## PSMD2 26S proteasome non-ATPase regulatory subunit 2 in Salmo salar

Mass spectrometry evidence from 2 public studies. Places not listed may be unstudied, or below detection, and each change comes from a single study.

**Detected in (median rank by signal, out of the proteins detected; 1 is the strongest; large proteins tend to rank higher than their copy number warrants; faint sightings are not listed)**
• pituitary gland; #630 of 9400 (1 study)
• telencephalon; #900 of 9700 (1 study)
• optic tectum; #1000 of 9400 (1 study)
• medulla oblongata; #1000 of 9100 (1 study)
• cerebellum; #1100 of 9300 (1 study)
• skin mucus; #570 of 860 (1 study)